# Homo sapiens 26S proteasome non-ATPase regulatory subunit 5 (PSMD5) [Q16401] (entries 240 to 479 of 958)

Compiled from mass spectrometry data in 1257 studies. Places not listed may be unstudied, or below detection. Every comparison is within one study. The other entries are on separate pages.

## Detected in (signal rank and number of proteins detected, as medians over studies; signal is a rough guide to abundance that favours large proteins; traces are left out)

NB1 cells; no. 1300 of 8300 (2 studies, 1200 to 1500)
esophagus; no. 980 of 4600 (4 studies, 890 to 1500)
KG-1 cells; no. 1100 of 6000 (1 study)
NIH:OVCAR-3 cells; no. 1000 of 4900 (1 study)
bile; no. 650 of 2000 (2 studies, 570 to 730)
pancreatic tumor; no. 1000 of 5100 (4 studies, 970 to 1900)
fibroblasts (Homo sapiens with human cytomegalovirus); no. 1200 of 6600 (1 study)
endometrium; no. 910 of 4000 (1 study)
valve interstitial cells; no. 1300 of 7600 (1 study)
A375 cells; no. 1100 of 5800 (13 studies, middle half 940 to 1500)
PL45 cells; no. 720 of 2500 (1 study)
primary hepatocytes; no. 1100 of 5400 (2 studies, 760 to 1400)
Caco-2 cells (Homo sapiens with Severe acute respiratory syndrome coronavirus 2); no. 1000 of 5100 (4 studies, 710 to 2200)
iPSC-derived cardiac cells; no. 1200 of 6800 (1 study)
AML cells; no. 1100 of 6000 (3 studies, 260 to 1900)
pancreas; no. 870 of 3600 (6 studies, 720 to 1100)
temporal cortex; no. 1000 of 4800 (2 studies, 630 to 1400)
coronary artery endothelial cells; no. 910 of 3900 (4 studies, 800 to 1200)
BEAS-2B cells; no. 1000 of 5100 (2 studies, 900 to 1200)
HCT116 cells; no. 1000 of 5100 (34 studies, middle half 870 to 1300)
synovial membrane; no. 1200 of 7000 (1 study)
enteroids; no. 1200 of 6300 (1 study)
HMC3 cells; no. 1300 of 8100 (2 studies, 1200 to 1500)
Kasumi-1 cells; no. 990 of 4500 (3 studies, 890 to 1200)
fibroblasts; no. 1200 of 6800 (5 studies, 550 to 1400)
BT40 cells; no. 1000 of 4600 (1 study)
epidermis of skin equivalent; no. 900 of 3700 (1 study)
prostate; no. 750 of 2500 (3 studies, 640 to 1500)
pericytes (Homo sapiens with Severe acute respiratory syndrome coronavirus 2); no. 1200 of 6500 (1 study)
hCMEC/D3 cells; no. 1100 of 5500 (2 studies, 1000 to 1200)
OV81.2 cells; no. 1300 of 7200 (1 study)
ChiPS4 cells; no. 920 of 3900 (1 study)
Panc-1 cells; no. 1100 of 5900 (7 studies, 980 to 1500)
Huh7 cells; no. 1300 of 7000 (12 studies, middle half 840 to 1800)
A549 cells (Homo sapiens with Severe acute respiratory syndrome coronavirus 2); no. 950 of 4100 (4 studies, 700 to 1200)
keratinocytes; no. 960 of 4100 (6 studies, 620 to 1300)
SiHa cells; no. 570 of 1400 (1 study)
OVCAR-8 cells; no. 1200 of 6000 (3 studies, 860 to 1200)
NCI-H838 cells; no. 840 of 3100 (1 study)
thyroid gland; no. 960 of 4100 (2 studies, 920 to 1000)
induced pluripotent stem cells; no. 1300 of 7200 (19 studies, middle half 990 to 1500)
CD34+ hematopoietic stem/progenitor cells; no. 1300 of 7000 (1 study)
dermal microvascular endothelial cells; no. 1200 of 6700 (2 studies, 680 to 1800)
cartilage; no. 380 of 620 (1 study)
chronic lymphocytic leukemia cells; no. 940 of 3800 (3 studies, 500 to 980)
MelJuSo cells; no. 1100 of 5000 (2 studies, 880 to 1300)
peripheral blood mononuclear cells; no. 1200 of 6100 (4 studies, 840 to 1400)
H460 cells; no. 1000 of 4800 (2 studies, 260 to 1800)
HFFF2 cells (Homo sapiens with Human betaherpesvirus 5); no. 1300 of 6800 (1 study)
JJN-3 cells; no. 1400 of 8400 (1 study)
esophageal epithelium; no. 760 of 2500 (1 study)
glioma stem cells; no. 1300 of 7000 (3 studies, 1000 to 1600)
HaCaT cells; no. 870 of 3200 (8 studies, middle half 690 to 1100)
intestinal organoid monolayers (Homo sapiens with microbial community); no. 1200 of 6300 (1 study)
bone marrow mesenchymal progenitor cells; no. 900 of 3500 (1 study)
SCC61 cells; no. 890 of 3300 (1 study)
HMEC-1 cells; no. 890 of 3300 (1 study)
MOLT-4 cells; no. 1200 of 5600 (2 studies)
Ewing sarcoma cells; no. 1300 of 7300 (1 study)
PC-3 cells; no. 1200 of 5800 (10 studies, middle half 1100 to 1400)
peripheral blood leukocytes; no. 990 of 4100 (1 study)
intervertebral disc (Homo sapiens with Mycobacterium tuberculosis); no. 580 of 1400 (1 study)
GSC456 glioblastoma stem cells; no. 1300 of 7000 (1 study)
MDA-MB-468 cells; no. 1200 of 5600 (5 studies, 910 to 1300)
hepatocyte-like cells; no. 900 of 3300 (1 study)
astrocytes (Homo sapiens with Severe acute respiratory syndrome coronavirus 2); no. 1200 of 5600 (1 study)
SKM-1 cells; no. 1200 of 6000 (1 study)
pancreatic duct-like organoids; no. 1100 of 5200 (2 studies, 690 to 1600)
lung alveoli; no. 650 of 1700 (1 study)
Jurkat cells; no. 1200 of 6200 (17 studies, middle half 1100 to 1500)
MOLM-13 cells; no. 1100 of 4800 (4 studies, 770 to 1500)
peripheral blood leukemia cells; no. 1200 of 5600 (3 studies, 1100 to 1300)
urothelial cells; no. 1400 of 7500 (1 study)
breast lobules; no. 480 of 900 (1 study)
neuroepithelial stem cells; no. 900 of 3200 (1 study)
pancreatic β-like cell spheroids; no. 770 of 2400 (1 study)
jejunal enterocytes; no. 1300 of 6200 (1 study)
melanoma; no. 1400 of 7300 (3 studies, 1100 to 1500)
HPNE cells; no. 1100 of 4900 (1 study)
Ishikawa cells; no. 1200 of 5400 (2 studies, 970 to 1400)
A549-ACE2 cells (Homo sapiens with Severe acute respiratory syndrome coronavirus 2); no. 1200 of 6000 (2 studies, 1200 to 1300)
pelvis; no. 1200 of 5400 (1 study)
U1 cells (Homo sapiens with Human immunodeficiency virus 1); no. 1300 of 6400 (1 study)
urothelial cells (Homo sapiens with BK polyomavirus); no. 1400 of 7500 (1 study)
colorectal tumor; no. 1000 of 4000 (5 studies, 990 to 1500)
A549-ACE2 cells (Homo sapiens with Severe acute respiratory syndrome-related coronavirus); no. 1200 of 5700 (1 study)
SW1463 cells; no. 1500 of 8600 (1 study)
colorectal adenoma; no. 1200 of 5200 (2 studies, 1000 to 1300)
SW620 cells; no. 1100 of 5000 (6 studies, 560 to 1600)
A431 cells; no. 1300 of 6200 (4 studies, 720 to 1400)
bone marrow plasma cells; no. 1100 of 4900 (2 studies, 1100 to 1200)
Mast97 cells; no. 1500 of 8700 (1 study)
gastric tumor tissue; no. 620 of 1500 (1 study)
dentate gyrus; no. 1100 of 4900 (1 study)
induced regulatory T cells; no. 960 of 3500 (1 study)
fibroblasts (Homo sapiens with Murine respirovirus); no. 1400 of 7300 (1 study)
MM6 cells; no. 1300 of 5900 (1 study)
MCF10A cells; no. 1100 of 4500 (10 studies, middle half 980 to 1200)
bronchoalveolar lavage fluid; no. 1100 of 4600 (1 study)
colon; no. 1100 of 4400 (7 studies, 880 to 1800)
mammary xenograft tumor (Homo sapiens with Mus musculus); no. 1500 of 8100 (1 study)
MD55A3 cells; no. 1400 of 7700 (1 study)
HFFF-TERT fibroblasts; no. 1400 of 6900 (2 studies, 1200 to 1500)
mature scar; no. 620 of 1400 (1 study)
thoracic aorta; no. 1400 of 6800 (1 study)
lung; no. 940 of 3200 (10 studies, middle half 750 to 1300)
MV4-11 cells; no. 1300 of 6300 (6 studies, 950 to 2100)
peripheral blood AML blasts; no. 1200 of 5500 (1 study)
ES-2 cells; no. 1100 of 4800 (1 study)
pleura; no. 1200 of 5500 (1 study)
NCI-H1650 cells; no. 960 of 3300 (1 study)
diffuse intrinsic pontine glioma cells; no. 1000 of 3800 (1 study)
WPMY-1 cells; no. 920 of 3100 (1 study)
foreskin fibroblasts; no. 910 of 3000 (3 studies, 560 to 3000)
nasal epithelium ALI culture (Homo sapiens with Severe acute respiratory syndrome coronavirus 2); no. 1100 of 4300 (1 study)
HFFF-TERT fibroblasts (Homo sapiens with Vaccinia virus); no. 1400 of 6900 (2 studies, 1300 to 1500)
iPSC-derived cardioids; no. 1100 of 4600 (1 study)
pancreatic ductal adenocarcinoma xenograft (Homo sapiens with Mus musculus); no. 880 of 2800 (1 study)
nasal epithelium ALI culture; no. 1100 of 4300 (1 study)
LX-2 cells; no. 1400 of 7300 (2 studies, 1300 to 1500)
carotid atherosclerotic plaque; no. 1100 of 4400 (1 study)
iPSC-derived neural cells; no. 1500 of 8300 (1 study)
LS1034 cells; no. 1500 of 7900 (1 study)
A549-ACE2 cells; no. 1300 of 6000 (2 studies, 1200 to 1400)
aortic smooth muscle cells; no. 1200 of 5300 (1 study)
Huh7 cells (Homo sapiens with SARS coronavirus); no. 1400 of 6500 (1 study)
embryonic stem cells; no. 1500 of 8100 (4 studies, 1000 to 2000)
SIG-M5 cells; no. 1300 of 5800 (1 study)
mesenchymal stem cells; no. 1200 of 4800 (4 studies, 870 to 1800)
astrocytes (Homo sapiens with Human immunodeficiency virus 1 with Severe acute respiratory syndrome coronavirus 2); no. 1300 of 5600 (1 study)
trophectoderm stem cells; no. 930 of 3000 (1 study)
HCC827 cells; no. 1100 of 4500 (2 studies, 280 to 2000)
H1688 cells; no. 790 of 2200 (1 study)
bronchial epithelial cells; no. 1000 of 3700 (3 studies, 750 to 1900)
epidermis; no. 810 of 2300 (3 studies, 380 to 950)
TEX cells; no. 1400 of 6800 (1 study)
liver; no. 1200 of 4700 (20 studies, middle half 1000 to 1500)
iPSC-derived macrophages; no. 1200 of 4500 (4 studies, 1000 to 1200)
HEL92.1.7 cells; no. 1300 of 5800 (1 study)
Huh-7 Lunet cells; no. 900 of 2700 (1 study)
HFF-1 cells (Homo sapiens with Monkeypox virus); no. 950 of 3000 (1 study)
activated CD4+ T cells; no. 1000 of 3400 (1 study)
imBMEP-A cells; no. 1000 of 3500 (1 study)
gastric tumor tissue immune cells; no. 700 of 1600 (1 study)
Purkinje cells; no. 1000 of 3400 (1 study)
NB4 cells; no. 1200 of 4900 (2 studies, 770 to 1700)
VM-Cub-1 cells; no. 850 of 2400 (1 study)
gastric cancer cell lines; no. 1500 of 7500 (1 study)
myospheres; no. 870 of 2500 (1 study)
subcutaneous adipose tissue; no. 970 of 3100 (4 studies, 710 to 2000)
honeycomb cyst airway; no. 1000 of 3500 (1 study)
meninges; no. 980 of 3100 (1 study)
SNU-387 cells; no. 1400 of 6300 (2 studies, 970 to 1800)
microglia; no. 1500 of 7200 (1 study)
cortical organoids; no. 1200 of 4800 (3 studies, 750 to 3100)
LPS141 cells; no. 1400 of 6600 (1 study)
LP-1 cells; no. 1600 of 8100 (1 study)
SET-2 cells; no. 1400 of 5900 (1 study)
HepG2 cells; no. 1400 of 6000 (20 studies, middle half 1300 to 1900)
EOL-1 cells; no. 1400 of 5900 (1 study)
Mono-Mac-6 cells; no. 1400 of 6000 (1 study)
MEG-01 cells; no. 1500 of 7300 (2 studies, 1200 to 1900)
trigeminal ganglion; no. 850 of 2300 (1 study)
lymphoblastoid cells; no. 1100 of 3600 (2 studies)
epithelium overlying fibroblastic foci; no. 900 of 2500 (1 study)
Hs 578T cells; no. 1300 of 5600 (2 studies, 1300 to 1400)
iPSC-derived neurons; no. 1500 of 6800 (6 studies, 850 to 1800)
colon cancer cells; no. 1400 of 6100 (1 study)
Caki-1 cells; no. 950 of 2800 (2 studies, 660 to 1200)
tonsil; no. 1100 of 3600 (2 studies, 1000 to 1100)
iPSC-derived astrocytes; no. 1500 of 6900 (3 studies, 1200 to 4200)
ovarian clear cell carcinoma cells; no. 1400 of 6100 (1 study)
HCT-15 cells; no. 1400 of 5900 (2 studies, 520 to 2200)
U2OS cells; no. 1300 of 5000 (19 studies, middle half 990 to 1900)
dermal fibroblasts; no. 1300 of 5300 (10 studies, middle half 970 to 1400)
vertebra; no. 1400 of 5700 (1 study)
MO3.13 cells; no. 920 of 2600 (2 studies, 850 to 990)
fibroblastic foci; no. 810 of 2000 (2 studies, 570 to 1100)
bile duct; no. 1200 of 4600 (1 study)
UM-UC-3 cells; no. 1200 of 4100 (2 studies, 1100 to 1300)
A549-hACE2 cells (Homo sapiens with Severe acute respiratory syndrome coronavirus 2); no. 1500 of 6700 (1 study)
A549-hACE2 cells; no. 1500 of 6700 (1 study)
iPSC-derived midbrain dopaminergic neurons; no. 1500 of 6800 (2 studies, 1400 to 1600)
skin dermal-epidermal junction; no. 560 of 920 (1 study)
macrophages; no. 1100 of 3600 (2 studies, 660 to 1600)
PC-3 and PC-3M cells; no. 950 of 2600 (1 study)
mammary epithelial and breast cancer cell lines; no. 1200 of 4300 (1 study)
meningioma; no. 600 of 1100 (1 study)
SNU-C5 cells (Homo sapiens with Escherichia coli); no. 1800 of 9100 (1 study)
LN-229 cells; no. 990 of 2900 (1 study)
TIG-3 cells; no. 1500 of 6700 (1 study)
HPDE cells; no. 940 of 2500 (1 study)
hematopoietic stem cells; no. 1100 of 3500 (1 study)
colon mucosa; no. 1100 of 3700 (4 studies, 1100 to 1500)
astrocytes; no. 1200 of 4000 (3 studies, 760 to 1400)
rectal cancer; no. 1200 of 4000 (1 study)
kidney organoids; no. 1200 of 3800 (2 studies, 1000 to 1300)
ovary; no. 1100 of 3600 (2 studies, 1000 to 1200)
sonicate fluid; no. 980 of 2700 (1 study)
glioblastoma stem cells; no. 1100 of 3400 (1 study)
substantia nigra; no. 1400 of 5200 (1 study)
LS174T cells; no. 1300 of 4700 (2 studies, 1100 to 1500)
skull; no. 1200 of 4200 (2 studies, 1200 to 1300)
renal proximal tubular epithelial cells; no. 1600 of 7500 (1 study)
HPAC cells; no. 920 of 2400 (3 studies, 650 to 950)
JSQ-3 cells; no. 1100 of 3300 (1 study)
cardiac fibroblasts; no. 1100 of 3200 (2 studies, 760 to 1400)
testis; no. 1200 of 3900 (2 studies, 680 to 1700)
SK-MEL-2 cells; no. 1500 of 6600 (1 study)
HFFF-TERT fibroblasts (Homo sapiens with Human betaherpesvirus 5); no. 1600 of 7000 (2 studies, 1400 to 1700)
OCI-AML2 cells; no. 1400 of 5200 (2 studies, 1200 to 1600)
thrombus; no. 800 of 1800 (2 studies, 710 to 890)
MAST109 cells; no. 1800 of 8700 (1 study)
tumor; no. 1500 of 6200 (1 study)
oocytes; no. 840 of 1900 (1 study)
iPSC-derived microglia; no. 1300 of 4800 (4 studies, 640 to 1800)
NT2-D1 cells; no. 1300 of 4800 (1 study)
OPM-2 cells; no. 1700 of 8100 (1 study)
umbilical cord blood; no. 900 of 2200 (1 study)
skin mast cells; no. 1000 of 2900 (1 study)
Caki-2 cells; no. 1100 of 3300 (1 study)
spleen; no. 1100 of 3200 (1 study)
T24 cells; no. 1100 of 3000 (3 studies, 760 to 1500)
DAOY cells; no. 1500 of 5900 (2 studies, 710 to 2300)
SeAx cells; no. 1100 of 3500 (1 study)
renal proximal tubular epithelial cells (Homo sapiens with BK polyomavirus); no. 1700 of 7500 (1 study)
ACHN cells; no. 1100 of 3400 (1 study)
tumor pericytes; no. 1500 of 5600 (1 study)
MM.1S cells; no. 1500 of 5600 (8 studies, middle half 1300 to 1500)
Calu-3 cells (Homo sapiens with Severe acute respiratory syndrome coronavirus 2); no. 1700 of 7400 (4 studies, 1200 to 2000)
RT-112 cells; no. 990 of 2600 (2 studies, 900 to 1100)
gingival crevicular fluid (Homo sapiens with microbial community); no. 970 of 2500 (1 study)
transplanted colon organoids; no. 1300 of 4700 (1 study)
adipose tissue mast cells; no. 1100 of 3000 (1 study)
glomeruli; no. 1200 of 4000 (2 studies, 1200 to 1300)
colorectal cancer organoids; no. 1500 of 6200 (3 studies, 680 to 1700)
HFFF2 cells; no. 1600 of 6700 (1 study)
acute myeloid leukemia cells; no. 1300 of 4300 (1 study)
surgical drain fluid; no. 810 of 1700 (1 study)
KYSE-270 cells; no. 1800 of 8300 (1 study)